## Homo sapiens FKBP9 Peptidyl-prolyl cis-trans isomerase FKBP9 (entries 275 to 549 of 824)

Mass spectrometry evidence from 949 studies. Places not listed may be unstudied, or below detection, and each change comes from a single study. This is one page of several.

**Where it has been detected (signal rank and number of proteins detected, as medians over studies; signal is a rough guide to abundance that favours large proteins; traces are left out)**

- SK-MEL-28 cells [rank 1700 of 7000 (2 studies, 1500 to 1900)]
- HPAC cells [rank 1600 of 6100 (1 study)]
- CHP-212 cells [rank 890 of 1900 (1 study)]
- SW480 cells [rank 1700 of 6900 (7 studies, 1100 to 2500)]
- AC16 cells [rank 1600 of 6500 (2 studies, 1300 to 2000)]
- anterior lens capsule [rank 1500 of 5500 (1 study)]
- OE33 cells [rank 1500 of 5500 (1 study)]
- Calu-3 cells (Homo sapiens with Severe acute respiratory syndrome coronavirus 2) [rank 1800 of 7400 (4 studies, 1200 to 2100)]
- DAOY cells [rank 1600 of 5900 (2 studies, 1400 to 1800)]
- LP-1 cells [rank 1900 of 8100 (1 study)]
- prostate cancer organoids [rank 1700 of 7100 (1 study)]
- HPNE cells [rank 1400 of 4900 (1 study)]
- lung tumor [rank 1600 of 5700 (4 studies, 1200 to 1600)]
- pancreatic β-like cell spheroids [rank 1000 of 2400 (1 study)]
- giant cell tumor of bone cells [rank 1700 of 7000 (1 study)]
- myospheres [rank 1000 of 2500 (1 study)]
- QBI-293 cells [rank 1700 of 7000 (1 study)]
- glioma stem cells [rank 1800 of 7000 (3 studies, 700 to 3500)]
- TT cells [rank 1900 of 8100 (1 study)]
- iPSC-derived dopaminergic neurons [rank 2000 of 8800 (1 study)]
- HaCaT cells (Homo sapiens with Human alphaherpesvirus 1) [rank 1700 of 6600 (1 study)]
- pancreatic stroma [rank 950 of 2000 (1 study)]
- rectal cancer [rank 1300 of 4000 (1 study)]
- MIA PaCa-2 cells [rank 1700 of 6100 (9 studies, middle half 1500 to 1900)]
- melanoma tumor [rank 1100 of 2700 (1 study)]
- HCT-15 cells [rank 1700 of 5900 (2 studies, 1300 to 2000)]
- A549 cells (Homo sapiens with Influenza A virus) [rank 1800 of 7100 (4 studies, 1100 to 2300)]
- gastric tumor stroma [rank 860 of 1500 (1 study)]
- right atrial appendage [rank 1400 of 3900 (1 study)]
- iPSC-derived cardiac cells [rank 1800 of 6800 (1 study)]
- medulloblastoma tumor [rank 2000 of 8300 (1 study)]
- internal thoracic artery endothelial cells [rank 1200 of 3000 (1 study)]
- breast tumor [rank 1400 of 4400 (6 studies, 790 to 2500)]
- NCI-H838 cells [rank 1200 of 3100 (1 study)]
- H4 cells [rank 1600 of 5100 (1 study)]
- kidney tubules [rank 1600 of 5000 (1 study)]
- JHOC-5 cells [rank 1800 of 6900 (2 studies, 1500 to 2100)]
- hTERT RPE-1 cells [rank 1900 of 7100 (3 studies, 1300 to 1900)]
- NB1 cells [rank 2000 of 8300 (2 studies, 1400 to 2600)]
- HaCaT cells [rank 1800 of 6600 (5 studies, 750 to 2400)]
- RPE1 cells [rank 1400 of 3800 (4 studies, 480 to 1600)]
- placenta [rank 880 of 1500 (2 studies, 780 to 990)]
- Huh7 cells [rank 1900 of 7300 (10 studies, middle half 1600 to 2100)]
- SiHa cells (Homo sapiens with Human papillomavirus type 16) [rank 1400 of 3900 (1 study)]
- SET-2 cells [rank 1800 of 5900 (1 study)]
- SK-N-BE(2) cells [rank 1900 of 6600 (2 studies, 1800 to 1900)]
- Ewing sarcoma cells [rank 2000 of 7300 (1 study)]
- brainstem organoids [rank 1300 of 3000 (1 study)]
- heart [rank 1500 of 4300 (2 studies, 1500 to 1600)]
- HMC3 cells [rank 2100 of 8100 (2 studies, 1700 to 2500)]
- intervertebral disc [rank 860 of 1400 (1 study)]
- OVCAR-3 cells [rank 2100 of 8700 (2 studies, 1700 to 2600)]
- colon organoids [rank 1300 of 3300 (3 studies, 1100 to 1400)]
- endothelial cells [rank 1200 of 2700 (2 studies, 580 to 1800)]
- OMM2.5 cells [rank 1400 of 3400 (1 study)]
- skeletal muscle [rank 1300 of 3100 (2 studies, 1100 to 1500)]
- Huh7 cells (Homo sapiens with MERS coronavirus) [rank 1900 of 6900 (1 study)]
- MCF-7 cells [rank 1800 of 5900 (23 studies, middle half 1400 to 2400)]
- occipital artery [rank 1500 of 4200 (1 study)]
- umbilical vein endothelial cells [rank 1700 of 5400 (5 studies, 620 to 2000)]
- GP2d cells [rank 1900 of 6200 (1 study)]
- LM2 cells [rank 2000 of 7400 (1 study)]
- RMG-1 cells [rank 1200 of 2500 (1 study)]
- CHLA-266 cells [rank 1200 of 2700 (1 study)]
- heart left ventricle [rank 1800 of 5500 (3 studies, 1200 to 2500)]
- MDA-MB-231 cells [rank 1700 of 4800 (26 studies, middle half 1300 to 2100)]
- SK-MEL-2 cells [rank 2000 of 6600 (1 study)]
- low-grade serous ovarian carcinoma cell lines [rank 1800 of 5500 (1 study)]
- myocardium [rank 1900 of 6000 (1 study)]
- Huh7 cells (Homo sapiens with Severe acute respiratory syndrome coronavirus 2) [rank 1900 of 5900 (2 studies, 1700 to 2000)]
- NUGC-4 cells [rank 1200 of 2300 (1 study)]
- NCI-H660 cells [rank 2400 of 9500 (1 study)]
- H1975 cells [rank 1400 of 3000 (1 study)]
- subcutaneous adipose tissue [rank 1200 of 2200 (3 studies, 1000 to 1500)]
- glioblastoma stem cells [rank 1400 of 2900 (2 studies, 700 to 2000)]
- induced neurons [rank 2200 of 7600 (3 studies, 980 to 3000)]
- EA.hy926 cells [rank 2200 of 7900 (2 studies, 920 to 3500)]
- colorectal tumor [rank 1600 of 4000 (5 studies, 1200 to 2900)]
- SKOV3-IP1 cells [rank 2000 of 6300 (1 study)]
- cerebral organoids [rank 2100 of 6800 (5 studies, 1100 to 2500)]
- SCaBER cells [rank 1900 of 5400 (1 study)]
- MM6 cells [rank 2000 of 5900 (1 study)]
- intervertebral disc (Homo sapiens with Mycobacterium tuberculosis) [rank 950 of 1400 (1 study)]
- pancreas [rank 1900 of 5400 (4 studies, 1400 to 2500)]
- HPAF-II cells [rank 1800 of 4900 (1 study)]
- patient-derived glioblastoma cells [rank 1600 of 4100 (1 study)]
- kidney organoids [rank 1600 of 3800 (2 studies, 1300 to 1800)]
- craniopharyngioma [rank 1500 of 3600 (1 study)]
- NCI-H1975 cells [rank 1900 of 5500 (2 studies, 1700 to 2100)]
- iPSC-derived neuronal cells [rank 2300 of 7600 (1 study)]
- Panc 10.05 cells [rank 1900 of 5500 (1 study)]
- trophectoderm stem cells [rank 1400 of 3000 (1 study)]
- intestine [rank 1300 of 2600 (1 study)]
- iPSC-derived podocytes [rank 1500 of 3400 (1 study)]
- epidermal keratinocytes [rank 1500 of 3400 (2 studies, 750 to 2300)]
- colon [rank 1700 of 4400 (5 studies, 390 to 2500)]
- MCF7 and T47D cells [rank 2200 of 7400 (1 study)]
- testis [rank 2000 of 5700 (1 study)]
- medulloblastoma [rank 2300 of 7700 (2 studies, 2000 to 2600)]
- esophageal epithelium [rank 1300 of 2500 (1 study)]
- left ventricle myocardium [rank 1400 of 2700 (2 studies, 1100 to 1700)]
- thyroid gland [rank 1700 of 4100 (2 studies, 1400 to 1900)]
- amniotic fluid cells [rank 1200 of 2200 (2 studies, 1100 to 1400)]
- HepG2 cells [rank 2000 of 5700 (20 studies, middle half 1500 to 2700)]
- cortical organoids [rank 1800 of 4900 (1 study)]
- skin organoid epidermis [rank 2200 of 7100 (1 study)]
- N/TERT keratinocytes [rank 1800 of 4700 (1 study)]
- epithelial cells [rank 1400 of 2900 (1 study)]
- HT-1080 cells [rank 1900 of 5000 (5 studies, 1400 to 2300)]
- NCI-H292 cells [rank 2100 of 6000 (1 study)]
- NLF cells [rank 1600 of 3600 (1 study)]
- Mono-Mac-6 cells [rank 2100 of 6000 (1 study)]
- visceral adipose tissue [rank 1400 of 2500 (1 study)]
- LS180 cells [rank 2900 of 11000 (1 study)]
- colorectal cancer organoids [rank 2200 of 6300 (2 studies, 1600 to 2700)]
- KM12 cells [rank 2000 of 5500 (2 studies, 840 to 3300)]
- IGROV1 cells [rank 2000 of 5200 (1 study)]
- EGI-1 cells [rank 2100 of 5800 (1 study)]
- T47D cells [rank 2000 of 5300 (4 studies, 1600 to 3000)]
- NB4 cells [rank 2100 of 6000 (1 study)]
- MDA-MB-468 cells [rank 2300 of 6700 (3 studies, 1300 to 3800)]
- iris [rank 1500 of 2800 (1 study)]
- Huh-7 Lunet cells [rank 1500 of 2700 (1 study)]
- Caki-1 cells [rank 1300 of 2200 (1 study)]
- 293T cells [rank 2500 of 7600 (1 study)]
- prostate cancer cells [rank 2600 of 8400 (2 studies, 2400 to 2800)]
- VCaP cells [rank 2200 of 6300 (2 studies, 900 to 3600)]
- DU145 cells [rank 2200 of 6200 (2 studies, 2100 to 2400)]
- Merkel cell carcinoma xenograft tumor (Homo sapiens with Mus musculus) [rank 2900 of 11000 (1 study)]
- embryoid bodies [rank 2000 of 4700 (1 study)]
- HEK293A cells [rank 1900 of 4400 (1 study)]
- kidney [rank 1900 of 4200 (4 studies, 1500 to 2700)]
- exocrine pancreas parenchyma [rank 2200 of 5900 (1 study)]
- pancreatic islets [rank 2000 of 4700 (3 studies, 1400 to 2400)]
- VL-17A cells [rank 2300 of 6100 (1 study)]
- 293T cells (Homo sapiens with Severe acute respiratory syndrome coronavirus 2) [rank 2500 of 7600 (1 study)]
- LM3 cells [rank 2100 of 5300 (1 study)]
- HCT116 cells [rank 2200 of 6000 (23 studies, middle half 1900 to 2700)]
- DLD-1 cells [rank 2100 of 5200 (6 studies, 1400 to 3400)]
- neuroblastoma cells [rank 1400 of 2300 (2 studies, 340 to 2500)]
- A375 cells [rank 2300 of 6100 (11 studies, middle half 1800 to 2700)]
- MFM223 and MDA-MB-231 cells [rank 2400 of 6900 (1 study)]
- A549 cells (Homo sapiens with Influenza B virus) [rank 2100 of 5300 (1 study)]
- HMEC-1 cells [rank 1700 of 3300 (1 study)]
- cultured cancer cells [rank 2700 of 8300 (1 study)]
- carotid artery [rank 1400 of 2200 (1 study)]
- SK-N-BE(2) cells (Homo sapiens with Human alphaherpesvirus 3) [rank 2200 of 5600 (1 study)]
- HCA2 fibroblasts [rank 1300 of 2000 (1 study)]
- colon mucosa [rank 2000 of 4600 (2 studies, 1400 to 2600)]
- ERα-CALUX cells [rank 2000 of 4700 (1 study)]
- SK-MEL-239 cells [rank 2000 of 4700 (1 study)]
- meninges [rank 1700 of 3100 (1 study)]
- H1299 cells [rank 2600 of 7300 (3 studies, 850 to 2900)]
- exocrine pancreas [rank 2300 of 5800 (2 studies, 2200 to 2400)]
- SW48 cells [rank 1800 of 3400 (1 study)]
- hESC-derived organoids [rank 2600 of 7200 (1 study)]
- H460 cells [rank 1700 of 3000 (1 study)]
- LX-2 cells [rank 2600 of 7300 (2 studies, 2300 to 2900)]
- hepatocytes [rank 2200 of 5200 (1 study)]
- skeletal muscle fibers [rank 1600 of 2800 (2 studies, 1300 to 1900)]
- D283 Med cells [rank 3000 of 9600 (1 study)]
- MDA-MB-435 cells [rank 1400 of 2000 (1 study)]
- colon cancer cells [rank 2400 of 6100 (1 study)]
- A549 cells (Homo sapiens with Severe acute respiratory syndrome coronavirus 2) [rank 2100 of 4500 (3 studies, 1900 to 2600)]
- LNCaP cells [rank 2500 of 6600 (3 studies, 2100 to 3200)]
- hepatocyte-like cells [rank 1800 of 3300 (1 study)]
- Caco-2 cells (Homo sapiens with Severe acute respiratory syndrome coronavirus 2) [rank 2200 of 5100 (4 studies, 2000 to 2400)]
- IMR-32 cells [rank 1800 of 3200 (1 study)]
- THP-1 cells [rank 2400 of 6100 (8 studies, middle half 2000 to 2900)]
- ovarian clear cell carcinoma cells [rank 2500 of 6100 (1 study)]
- intracellular in epithelial cells (Pseudomonas aeruginosa with Homo sapiens) [rank 2000 of 4200 (1 study)]
- NCI-H2030 cells [rank 2400 of 5600 (2 studies, 1600 to 3100)]
- diffuse intrinsic pontine glioma cells [rank 1600 of 2600 (1 study)]
- OECM-1 cells [rank 2600 of 6700 (1 study)]
- Caco-2 cells [rank 2400 of 5700 (4 studies, 2000 to 3300)]
- A549 cells (Homo sapiens with Human adenovirus C serotype 5) [rank 2400 of 5600 (1 study)]
- MO3.13 cells [rank 1800 of 3200 (1 study)]
- intrahepatic cholangiocarcinoma cell lines [rank 1700 of 2700 (1 study)]
- NBL-S cells [rank 2000 of 3900 (1 study)]
- C-28/I2 cells [rank 2000 of 3800 (1 study)]
- NCI-H1650 cells [rank 1900 of 3300 (1 study)]
- colon goblet cells [rank 2700 of 6800 (1 study)]
- pheochromocytoma cells [rank 2000 of 3600 (1 study)]
- Capan-2 cells [rank 2300 of 4900 (1 study)]
- stratum corneum [rank 1900 of 3500 (1 study)]
- CHME3 cells [rank 2000 of 3800 (1 study)]
- UPMD2 cells [rank 1800 of 3200 (1 study)]
- induced hepatocytes [rank 2500 of 5900 (1 study)]
- SK-MEL-147 cells [rank 3000 of 8000 (1 study)]
- HEK293 Flp-In cells [rank 3100 of 8400 (1 study)]
- MNT-1 cells [rank 2500 of 5800 (2 studies, 1800 to 3300)]
- pancreatic cancer cells [rank 2600 of 5900 (2 studies, 780 to 4300)]
- LN-229 cells [rank 1800 of 2900 (1 study)]
- HBEC3-KT cells [rank 2300 of 4600 (1 study)]
- right atrium [rank 2400 of 5200 (2 studies, 1700 to 3100)]
- kidney tubulointerstitium [rank 2800 of 6800 (1 study)]
- transplanted colon organoids [rank 2300 of 4700 (1 study)]
- K562 cells [rank 2800 of 7000 (13 studies, middle half 2300 to 4000)]
- 22Rv1 cells [rank 2600 of 5900 (4 studies, 1300 to 3100)]
- lung microvascular endothelial cells [rank 2300 of 4600 (1 study)]
- organotypic epidermis [rank 2800 of 6700 (1 study)]
- esophagus [rank 2700 of 5800 (3 studies, 370 to 3100)]
- NCI-H929 cells [rank 3200 of 8500 (1 study)]
- neural progenitor cells [rank 2800 of 6500 (4 studies, 1400 to 3300)]
- SUM159PT cells [rank 2600 of 5600 (5 studies, 1300 to 3000)]
- mammary xenograft tumor (Homo sapiens with Mus musculus) [rank 3200 of 8100 (1 study)]
- HEK293T cells [rank 3000 of 7200 (17 studies, middle half 2000 to 3500)]
- iPSC-derived macrophages [rank 3000 of 7200 (2 studies, 2700 to 3300)]
- HEK293 cells [rank 3000 of 7000 (33 studies, middle half 2200 to 3600)]
- mitral valve [rank 1900 of 3000 (1 study)]
- bladder cancer cell lines [rank 2500 of 4900 (1 study)]
- NIH:OVCAR-3 cells [rank 2500 of 4900 (1 study)]
- A375R cells [rank 2700 of 5600 (1 study)]
- Flp-In T-REx 293 cells [rank 3300 of 8300 (1 study)]
- BLM cells [rank 3200 of 7700 (1 study)]
- Flp-In 293 cells [rank 3100 of 7700 (1 study)]
- iPSC-derived midbrain progenitor cells [rank 2900 of 6700 (1 study)]
- OVSAHO cells [rank 2500 of 5000 (1 study)]
- OV81.2 cells [rank 3100 of 7200 (1 study)]
- muscle-tendon tissue [rank 2000 of 3000 (1 study)]
- RKO cells [rank 3100 of 7100 (4 studies, 2300 to 3800)]
- MCF7-TR cells [rank 2100 of 3100 (1 study)]
- THP-1 macrophages (Homo sapiens with Vaccinia virus) [rank 3100 of 7200 (1 study)]
- left ventricle [rank 2600 of 5000 (5 studies, 1800 to 3100)]
- germinal vesicle oocytes [rank 2900 of 6000 (1 study)]
- hepatic progenitor cells [rank 2200 of 3400 (1 study)]
- prefrontal cortex [rank 3400 of 8500 (1 study)]
- ABC-1 cells [rank 2100 of 3300 (1 study)]
- embryonic stem cells [rank 3600 of 9000 (1 study)]
- RERF-LC-KJ cells [rank 2200 of 3300 (1 study)]
- OE19 cells [rank 2200 of 3200 (1 study)]
- OCI-AML3 cells [rank 3000 of 6000 (1 study)]
- trophoblast stem cells [rank 2500 of 4400 (1 study)]
- Expi293F cells [rank 2200 of 3400 (1 study)]
- SCC61 cells [rank 2200 of 3300 (1 study)]
- monocyte-derived macrophages [rank 2900 of 5700 (4 studies, 1700 to 3700)]
- U-937 cells [rank 3000 of 5800 (1 study)]
- kidney cortex [rank 3100 of 6200 (1 study)]
- 451Lu cells [rank 2500 of 4000 (1 study)]
- urothelial tumoroids [rank 2400 of 3800 (1 study)]
- ES-2 cells [rank 2800 of 4800 (1 study)]
- skull [rank 2800 of 5100 (1 study)]
- BxPC-3 cells [rank 2300 of 3300 (1 study)]
- intestinal organoid monolayers (Homo sapiens with microbial community) [rank 3200 of 6300 (1 study)]
- iPSC-derived neurons [rank 3500 of 7500 (4 studies, 2500 to 4400)]
- liver [rank 2900 of 5100 (8 studies, middle half 2200 to 3400)]
- adrenal gland [rank 3400 of 6900 (2 studies, 2400 to 4300)]
- Purkinje cells [rank 2400 of 3400 (1 study)]
- LS174T cells [rank 2800 of 4700 (2 studies, 1800 to 3800)]
- urothelial tumor cells [rank 2500 of 3700 (1 study)]
- pluripotent stem cells [rank 3100 of 5600 (1 study)]
- SW480 and SW620 cells [rank 2500 of 3700 (1 study)]
- nasal epithelium ALI culture (Homo sapiens with Severe acute respiratory syndrome coronavirus 2) [rank 2700 of 4300 (1 study)]
- LUHMES cells [rank 2900 of 4700 (2 studies, 2600 to 3200)]
- skull bone marrow [rank 2700 of 4300 (1 study)]
- AML cells [rank 3400 of 6600 (1 study)]
- nasal epithelium ALI culture [rank 2800 of 4300 (1 study)]
- THP-1 macrophages [rank 3200 of 5600 (4 studies, 1800 to 3800)]
- left atrium [rank 3100 of 5300 (1 study)]
- MM1 cells [rank 3300 of 5900 (1 study)]
- bronchoalveolar lavage fluid [rank 2900 of 4600 (1 study)]
- 2-cell embryo [rank 3400 of 6100 (1 study)]
- endometrium [rank 2700 of 4000 (1 study)]
- COR-L24 cells [rank 4100 of 8500 (1 study)]
- naive pluripotent stem cells [rank 2900 of 4300 (1 study)]
- Ewing sarcoma xenograft tumors (Homo sapiens with Mus musculus) [rank 3400 of 5600 (1 study)]
- urinary bladder [rank 3100 of 4600 (1 study)]
- trophectoderm-like cells [rank 4300 of 8600 (1 study)]
- HUVEC-CS cells [rank 3600 of 5900 (1 study)]
- blood neutrophils [rank 3300 of 5000 (1 study)]
- vertebra [rank 3500 of 5700 (1 study)]
- cultured breast cell line [rank 4000 of 6900 (1 study)]
- blastocyst [rank 3700 of 5800 (1 study)]
- double-positive cells [rank 3700 of 5800 (1 study)]
- substantia nigra [rank 3500 of 5200 (1 study)]